**Mus musculus Ap5s1, AP-5 complex subunit sigma-1 [Q9D742]**

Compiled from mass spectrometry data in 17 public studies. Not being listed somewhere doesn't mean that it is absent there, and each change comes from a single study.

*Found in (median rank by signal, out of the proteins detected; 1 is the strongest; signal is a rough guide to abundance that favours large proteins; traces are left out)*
bone marrow inflammatory monocytes	rank 3600 of 6700 (1 study)
pancreatic cancer cells	rank 3800 of 7100 (1 study)
heart	rank 3700 of 6200 (2 studies, 3500 to 3900)
N9 microglia	rank 3800 of 6300 (1 study)
splenic red pulp macrophages	rank 4000 of 6400 (1 study)
spinal cord macrophages	rank 4600 of 8400 (1 study)
peritoneal macrophages	rank 4100 of 6800 (1 study)
lung tumor	rank 3800 of 5500 (1 study)
MH22a cells	rank 4200 of 6300 (1 study)
hippocampus	rank 4400 of 6800 (1 study)
cortical astrocytes	rank 4500 of 6500 (1 study)
microglia	rank 4900 of 7400 (3 studies, 4800 to 6100)
embryonic fibroblasts	rank 5600 of 8800 (1 study)
primary neurons	rank 5900 of 9200 (1 study)
BV-2 cells	rank 5600 of 8100 (1 study)

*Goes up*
Myc knockout vs control, in splenic follicular B cells from mice, sorted and activated in culture with anti-IgM and IL-4 for 24 h: 1.5× (n=3)
anti-CD40 + IL-4 (40 h) vs naive, in B cells purified from lymph nodes of adult C57BL/6 mice: 2.2× (n=3)
anti-IgM + IL-4 (40 h) vs naive, in B cells purified from lymph nodes of adult C57BL/6 mice: 2× (n=3)
Ndufs4 knockout vs non-targeting control, in allograft tumors of mouse melanoma cells grown in C57BL/6 mice: 1.6× (n=4)
beta-cell Vps41 knockout vs floxed control, in pancreatic islets of female mice: 2× (n=3)